## Mus musculus Peripheral-type benzodiazepine receptor-associated protein 1 (Tspoap1)

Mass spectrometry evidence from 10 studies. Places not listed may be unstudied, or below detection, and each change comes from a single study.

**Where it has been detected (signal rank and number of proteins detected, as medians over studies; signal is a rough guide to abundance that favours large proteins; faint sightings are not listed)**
  naive CD4+ T cells — #1700 of 3100 (1 study)
  IMG microglial cells — #3600 of 8300 (1 study)
  brain — #3700 of 7000 (2 studies, 2600 to 4800)
  NIH-3T3 cells — #4000 of 6800 (1 study)
  cortical neurons — #4800 of 8600 (1 study)
  striatum — #5700 of 8800 (1 study)
  primary neurons — #6400 of 9200 (1 study)

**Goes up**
  4 weeks vs 1 week of age — brain of C57BL/6J mice — 1.8x (n=9)

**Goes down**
  CYLD-deficient vs wild-type, day 3 of reprogramming — mouse embryonic fibroblasts and early iPSC colonies during reprogramming with Yamanaka factors — 1.7x (n=3)
  day 3 vs day 0 of reprogramming, CYLD-deficient — mouse embryonic fibroblasts and early iPSC colonies during reprogramming with Yamanaka factors — 1.9x (n=3)
  24 h activation with anti-CD3/CD28 vs resting, young mice — naive CD4+ T cells purified from spleens of mice — 3.2x (n=3)